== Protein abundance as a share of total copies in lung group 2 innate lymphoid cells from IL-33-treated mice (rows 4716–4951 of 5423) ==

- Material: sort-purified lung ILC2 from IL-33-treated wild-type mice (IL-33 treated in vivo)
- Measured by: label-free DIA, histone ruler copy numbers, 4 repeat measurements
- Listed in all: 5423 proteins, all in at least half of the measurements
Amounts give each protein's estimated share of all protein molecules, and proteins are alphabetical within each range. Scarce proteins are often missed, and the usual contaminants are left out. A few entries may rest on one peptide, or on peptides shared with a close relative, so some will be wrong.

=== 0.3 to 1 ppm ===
- Acp6 Lysophosphatidic acid phosphatase type 6 [Q8BP40]
- Adck1 AarF domain-containing protein kinase 1 [Q9D0L4]
- Adgb Androglobin [G3UZ78]
- Adprm Manganese-dependent ADP-ribose/CDP-alcohol diphosphatase [Q99KS6]
- Adss1 Adenylosuccinate synthetase isozyme 1 [P28650]
- Aebp2 Zinc finger protein AEBP2 [Q9Z248]
- Aifm2 Ferroptosis suppressor protein 1 [Q8BUE4]
- Akt2 RAC-beta serine/threonine-protein kinase [Q60823]
- Alcam CD166 antigen [Q61490]
- Alg12 Dol-P-Man:Man(7)GlcNAc(2)-PP-Dol alpha-1,6-mannosyltransferase [Q8VDB2]
- Alox15 Polyunsaturated fatty acid lipoxygenase ALOX15 [P39654]
- Als2 Alsin [Q920R0]
- Amfr E3 ubiquitin-protein ligase AMFR [Q9R049]
- Amph Amphiphysin [Q7TQF7]
- Ankrd17 Ankyrin repeat domain-containing protein 17 [Q99NH0]
- Ankzf1 tRNA endonuclease ANKZF1 [Q80UU1]
- Ano6 Anoctamin-6 [Q6P9J9]
- Apob Apolipoprotein B-100 [E9Q414]
- Arhgef18 Rho guanine nucleotide exchange factor 18 [Q6P9R4]
- Arid2 AT-rich interactive domain-containing protein 2 [E9Q7E2]
- Arl6 ADP-ribosylation factor-like protein 6 [O88848]
- Armh3 Armadillo-like helical domain-containing protein 3 [Q6PD19]
- As3mt Arsenite methyltransferase [Q91WU5]
- Atf7 Cyclic AMP-dependent transcription factor ATF-7 [Q8R0S1]
- Atf7ip Activating transcription factor 7-interacting protein 1 [Q7TT18]
- Atp2c1 Calcium-transporting ATPase type 2C member 1 [Q80XR2]
- Avl9 Late secretory pathway protein AVL9 homolog [Q80U56]
- B3galt6 Beta-1,3-galactosyltransferase 6 [Q91Z92]
- B4galt7 Beta-1,4-galactosyltransferase 7 [Q8R087]
- Bckdhb 2-oxoisovalerate dehydrogenase subunit beta, mitochondrial [Q6P3A8]
- Bicd2 Protein bicaudal D homolog 2 [Q921C5]
- Bnip3l BCL2/adenovirus E1B 19 kDa protein-interacting protein 3-like [Q9Z2F7]
- Brd8 Bromodomain-containing protein 8 [Q8R3B7]
- Bsdc1 BSD domain-containing protein 1 [Q80Y55]
- Bud13 BUD13 homolog [Q8R149]
- C1qc Complement C1q subcomponent subunit C [Q02105]
- Caap1 Caspase activity and apoptosis inhibitor 1 [Q8VDY9]
- Cab39l Calcium-binding protein 39-like [Q9DB16]
- Calcrl Calcitonin gene-related peptide type 1 receptor [Q9R1W5]
- Cc2d1a Coiled-coil and C2 domain-containing protein 1A [Q8K1A6]
- Ccnc Cyclin-C [Q62447]
- Ccnl2 Cyclin-L2 [Q9JJA7]
- Ccny Cyclin-Y [Q8BGU5]
- Cdan1 Codanin-1 [Q8CC12]
- Cdc27 Cell division cycle protein 27 homolog [A2A6Q5]
- Cenpl Centromere protein L [Q3U3S3]
- Cenpu Centromere protein U [Q8C4M7]
- Cep41 Centrosomal protein of 41 kDa [Q99NF3]
- Cfap36 Cilia- and flagella-associated protein 36 [Q8C6E0]
- Chia Acidic mammalian chitinase [Q91XA9]
- Ciao3 Cytosolic iron-sulfur assembly component 3 [Q7TMW6]
- Clgn Calmegin [P52194]
- Cnn3 Calponin-3 [Q9DAW9]
- Coq3 Ubiquinone biosynthesis O-methyltransferase, mitochondrial [Q8BMS4]
- Coq5 2-methoxy-6-polyprenyl-1,4-benzoquinol methylase, mitochondrial [Q9CXI0]
- Crlf2 Cytokine receptor-like factor 2 [Q8CII9]
- Cryl1 Lambda-crystallin homolog [Q99KP3]
- Cwf19l2 CWF19-like protein 2 [Q8BG79]
- Cxcr4 C-X-C chemokine receptor type 4 [P70658]
- D2hgdh D-2-hydroxyglutarate dehydrogenase, mitochondrial [Q8CIM3]
- Dennd2d DENN domain-containing protein 2D [Q91VV4]
- Dhrs13 Dehydrogenase/reductase SDR family member 13 [Q5SS80]
- Dis3l DIS3-like exonuclease 1 [Q8C0S1]
- Dnm3 Dynamin-3 [Q8BZ98]
- Dpm3 Dolichol-phosphate mannosyltransferase subunit 3 [Q9D1Q4]
- Dsn1 Kinetochore-associated protein DSN1 homolog [Q9CYC5]
- Dusp12 Dual specificity protein phosphatase 12 [Q9D0T2]
- Egln1 Egl nine homolog 1 [Q91YE3]
- Eif4enif1 Eukaryotic translation initiation factor 4E transporter [Q9EST3]
- Elk3 ETS domain-containing protein Elk-3 [P41971]
- Emsy BRCA2-interacting transcriptional repressor EMSY [Q8BMB0]
- Enah Protein enabled homolog [Q03173]
- Epc2 Enhancer of polycomb homolog 2 [Q8C0I4]
- Erich1 Glutamate-rich 1 [E9PY43]
- Esf1 ESF1 homolog [Q3V1V3]
- Etnk1 Ethanolamine kinase 1 [Q9D4V0]
- F5 Coagulation factor V [O88783]
- Fars2 Phenylalanine--tRNA ligase, mitochondrial [Q99M01]
- Fbxo28 F-box only protein 28 [Q8BIG4]
- Fbxw11 F-box/WD repeat-containing protein 11 [Q5SRY7]
- Ftsj1 tRNA (cytidine(32)/guanosine(34)-2'-O)-methyltransferase [Q8CBC7]
- Gbp5 Guanylate-binding protein 5 [Q8CFB4]
- Gemin4 Gem (Nuclear organelle) associated protein 4 [Q6P6L6]
- Gigyf1 GRB10-interacting GYF protein 1 [Q99MR1]
- Gimap3 GTPase IMAP family member 3 [Q99MI6]
- Gne Bifunctional UDP-N-acetylglucosamine 2-epimerase/N-acetylmannosamine kinase [Q91WG8]
- Grn Progranulin [P28798]
- Gtf3c2 General transcription factor 3C polypeptide 2 [Q8BL74]
- Heatr5b HEAT repeat-containing protein 5B [Q8C547]
- Heatr6 HEAT repeat-containing protein 6 [Q6P1G0]
- Hs2st1 Heparan sulfate 2-O-sulfotransferase 1 [Q8R3H7]
- Iba57 Iron-sulfur cluster assembly factor IBA57, mitochondrial [Q8CAK1]
- Icoslg ICOS ligand [Q9JHJ8]
- Ifngr1 Interferon gamma receptor 1 [P15261]
- Ifrd2 Interferon-related developmental regulator 2 [Q9D8U0]
- Igkc Immunoglobulin kappa constant [P01837]
- Ing3 Inhibitor of growth protein 3 [Q8VEK6]
- Ing4 Inhibitor of growth protein 4 [Q8C0D7]
- Ipo8 Importin-8 [Q7TMY7]
- Irgq Immunity-related GTPase family Q protein [Q8VIM9]
- Itch E3 ubiquitin-protein ligase Itchy [Q8C863]
- Itga2 Integrin alpha-2 [Q62469]
- Itpk1 Inositol-tetrakisphosphate 1-kinase [Q8BYN3]
- Jund Transcription factor JunD [P15066]
- Kat6a Histone acetyltransferase KAT6A [Q8BZ21]
- Kdm2b Lysine-specific demethylase 2B [Q6P1G2]
- Kdm5a Lysine-specific demethylase 5A [Q3UXZ9]
- Kdm6a Lysine-specific demethylase 6A [O70546]
- Kif21b Kinesin-like protein KIF21B [Q9QXL1]
- Kmt2a Histone-lysine N-methyltransferase 2A [P55200]
- Krit1 Krev interaction trapped protein 1 [Q6S5J6]
- Lin9 Protein lin-9 homolog [Q8C735]
- Man1a2 Mannosyl-oligosaccharide 1,2-alpha-mannosidase IB [P39098]
- Map3k5 Mitogen-activated protein kinase kinase kinase 5 [O35099]
- Mcl1 Induced myeloid leukemia cell differentiation protein Mcl-1 homolog [P97287]
- Mcub Calcium uniporter regulatory subunit MCUb, mitochondrial [Q810S1]
- Med12 Mediator of RNA polymerase II transcription subunit 12 [A2AGH6]
- Med6 Mediator of RNA polymerase II transcription subunit 6 [Q921D4]
- Mettl13 eEF1A lysine and N-terminal methyltransferase [Q91YR5]
- Mipep Mitochondrial intermediate peptidase [A6H611]
- Mlf2 Myeloid leukemia factor 2 [Q99KX1]
- Mlh1 DNA mismatch repair protein Mlh1 [Q9JK91]
- Mtrf1l Peptide chain release factor 1-like, mitochondrial [Q8BJU9]
- Mtss1 Protein MTSS 1 [Q8R1S4]
- Mycbp2 E3 ubiquitin-protein ligase MYCBP2 [Q7TPH6]
- Myh8 Myosin-8 [P13542]
- Myl1 Myosin light chain 1/3, skeletal muscle isoform [P05977]
- Myo5a Unconventional myosin-Va [Q99104]
- N4bp2l1 NEDD4-binding protein 2-like 1 [Q3V2Q8]
- Nabp1 SOSS complex subunit B2 [Q8BGW5]
- Naprt Nicotinate phosphoribosyltransferase [Q8CC86]
- Ncf2 Neutrophil cytosol factor 2 [O70145]
- Ncoa2 Nuclear receptor coactivator 2 [Q61026]
- Nde1/Ndel1 Nuclear distribution protein nudE homolog 1 [Q9CZA6]
- Nfrkb Nuclear factor related to kappa-B-binding protein [Q6PIJ4]
- Nid1 Nidogen-1 [P10493]
- Nme7 Nucleoside diphosphate kinase homolog 7 [Q9QXL8]
- Nom1 Nucleolar MIF4G domain-containing protein 1 [Q3UFM5]
- Nopchap1 NOP protein chaperone 1 [Q9CX66]
- Nrde2 Nuclear exosome regulator NRDE2 [Q80XC6]
- Nsd2 Histone-lysine N-methyltransferase NSD2 [Q8BVE8]
- Nt5dc2 5'-nucleotidase domain-containing 2 [A0A2I3BR81]
- Nt5dc3 5'-nucleotidase domain-containing protein 3 [Q3UHB1]
- Nubpl Iron-sulfur cluster transfer protein NUBPL [Q9CWD8]
- Nufip2 FMR1-interacting protein NUFIP2 [Q5F2E7]
- Numb Protein numb homolog [Q9QZS3]
- Oma1 Metalloendopeptidase OMA1, mitochondrial [Q9D8H7]
- Os9 Protein OS-9 [Q8K2C7]
- Osbpl2 Oxysterol-binding protein-related protein 2 [Q8BX94]
- Pan2 PAN2-PAN3 deadenylation complex catalytic subunit Pan2 [Q8BGF7]
- Paox Peroxisomal N(1)-acetyl-spermine/spermidine oxidase [Q8C0L6]
- Parp12 Protein mono-ADP-ribosyltransferase PARP12 [Q8BZ20]
- Parp4 Protein mono-ADP-ribosyltransferase PARP4 [E9PYK3]
- Paxip1 PAX-interacting protein 1 [Q6NZQ4]
- Pde3b cGMP-inhibited 3',5'-cyclic phosphodiesterase 3B [Q61409]
- Pdk1 [Pyruvate dehydrogenase (acetyl-transferring)] kinase isozyme 1, mitochondrial [Q8BFP9]
- Pdp2 [Pyruvate dehydrogenase [acetyl-transferring]]-phosphatase 2, mitochondrial [Q504M2]
- Pdxdc1 Pyridoxal-dependent decarboxylase domain-containing protein 1 [Q99K01]
- Phc2 Polyhomeotic-like protein 2 [Q9QWH1]
- Pias4 E3 SUMO-protein ligase PIAS4 [Q9JM05]
- Pofut2 GDP-fucose protein O-fucosyltransferase 2 [Q8VHI3]
- Pop7 Ribonuclease P protein subunit p20 [Q9DCH2]
- Pot1 Protection of telomeres protein 1 [Q91WC1]
- Ppm1d Protein phosphatase 1D [Q9QZ67]
- Ppp4r3b Serine/threonine-protein phosphatase 4 regulatory subunit 3B [Q922R5]
- Prkdc DNA-dependent protein kinase catalytic subunit [P97313]
- Prorsd1 Prolyl-tRNA synthetase associated domain-containing protein 1 [Q9D820]
- Psme4 Proteasome activator complex subunit 4 [Q5SSW2]
- Ralgapb Ral GTPase-activating protein subunit beta [Q8BQZ4]
- Rapgef1 Rap guanine nucleotide exchange factor (GEF) 1 [A0A5F8MPI9]
- Riok1 Serine/threonine-protein kinase RIO1 [Q922Q2]
- Riok2 Serine/threonine-protein kinase RIO2 [Q9CQS5]
- Rmc1 Regulator of MON1-CCZ1 complex [Q8VC42]
- Rnf170 E3 ubiquitin-protein ligase RNF170 [Q8CBG9]
- Rora Nuclear receptor ROR-alpha [P51448]
- Rpe Ribulose-phosphate 3-epimerase [Q8VEE0]
- Rprd1a Regulation of nuclear pre-mRNA domain-containing protein 1A [Q8VDS4]
- Rtn4ip1 NAD(P)H oxidoreductase RTN4IP1, mitochondrial [Q924D0]
- Scyl3 Protein-associating with the carboxyl-terminal domain of ezrin [Q9DBQ7]
- Sdc4 Syndecan-4 [O35988]
- Selplg P-selectin glycoprotein ligand 1 [Q62170]
- Senp8 Sentrin-specific protease 8 [Q9D2Z4]
- Setdb1 Histone-lysine N-methyltransferase SETDB1 [O88974]
- Sft2d2 Vesicle transport protein SFT2B [Q8VD57]
- Sirt6 NAD-dependent protein deacylase sirtuin-6 [P59941]
- Slc30a5 Proton-coupled zinc antiporter SLC30A5 [Q8R4H9]
- Slc38a2 Sodium-coupled neutral amino acid symporter 2 [Q8CFE6]
- Slc39a4 Zinc transporter ZIP4 [Q78IQ7]
- Slc9a1 Sodium/hydrogen exchanger 1 [Q61165]
- Slc9a6 Sodium/hydrogen exchanger 6 [A1L3P4]
- Smarcad1 SWI/SNF-related matrix-associated actin-dependent regulator of chromatin subfamily A containing DEAD/H box 1 [Q04692]
- Smarcal1 SWI/SNF-related matrix-associated actin-dependent regulator of chromatin subfamily A-like protein 1 [Q8BJL0]
- Smg8 Nonsense-mediated mRNA decay factor SMG8 [Q8VE18]
- Sntb1 Beta-1-syntrophin [Q99L88]
- Spg7 Mitochondrial inner membrane m-AAA protease component paraplegin [Q3ULF4]
- Stam Signal transducing adapter molecule 1 [P70297]
- Stard5 StAR-related lipid transfer protein 5 [Q9EPQ7]
- Stom Stomatin [P54116]
- Stx12 Syntaxin-12 [Q9ER00]
- Stx6 Syntaxin-6 [Q9JKK1]
- Syne1 Nesprin-1 [Q6ZWR6]
- Synrg Synergin gamma [Q5SV85]
- Tcf7 Transcription factor 7 [Q00417]
- Tex30 Testis-expressed protein 30 [Q3TUU5]
- Tfeb Transcription factor EB [Q9R210]
- Tgfbr2 TGF-beta receptor type-2 [Q62312]
- Tgs1 Trimethylguanosine synthase [Q923W1]
- Thbs1 Thrombospondin-1 [P35441]
- Thumpd2 U6 snRNA (guanine-N(2))-methyltransferase THUMPD2 [Q9CZB3]
- Tinf2 TERF1-interacting nuclear factor 2 [Q9QXG9]
- Tktl2 Transketolase-like protein 2 [Q9D4D4]
- Tmem201 Transmembrane protein 201 [A2A8U2]
- Tnnt2 Troponin T, cardiac muscle [P50752]
- Top3b DNA topoisomerase 3-beta-1 [Q9Z321]
- Trmt1 tRNA (guanine(26)-N(2))-dimethyltransferase [Q3TX08]
- Tsen2 tRNA-splicing endonuclease subunit Sen2 [Q6P7W5]
- Tsen54 tRNA-splicing endonuclease subunit Sen54 [Q8C2A2]
- Tyw1 S-adenosyl-L-methionine-dependent tRNA 4-demethylwyosine synthase TYW1 [Q8BJM7]
- Ubash3b Ubiquitin-associated and SH3 domain-containing protein B [Q8BGG7]
- Urb2 URB2 ribosome biogenesis 2 homolog (S. cerevisiae) [E9Q7L1]
- Vav2 Guanine nucleotide exchange factor VAV2 [Q60992]
- Vps11 Vacuolar protein sorting-associated protein 11 homolog [Q91W86]
- Vps45 Vacuolar protein sorting-associated protein 45 [P97390]
- Vps53 Vacuolar protein sorting-associated protein 53 homolog [Q8CCB4]
- Vwa8 von Willebrand factor A domain-containing protein 8 [Q8CC88]
- Xxylt1 Xyloside xylosyltransferase 1 [Q3U4G3]
- Zbtb14 Zinc finger and BTB domain-containing protein 14 [Q08376]
- Zc3h8 Zinc finger CCCH domain-containing protein 8 [Q9JJ48]
- Zdhhc20 Palmitoyltransferase ZDHHC20 [Q5Y5T1]
- Zfp36l2 mRNA decay activator protein ZFP36L2 [P23949]
- Zhx1 Zinc fingers and homeoboxes protein 1 [P70121]
- Zmym2 Zinc finger MYM-type protein 2 [Q9CU65]
- Zmym3 Zinc finger MYM-type protein 3 [Q9JLM4]
- Zmynd11 Zinc finger MYND domain-containing protein 11 [Q8R5C8]
- Znf280c Zinc finger protein 280C [Q6P3Y5]
- Znfx1 NFX1-type zinc finger-containing protein 1 [Q8R151]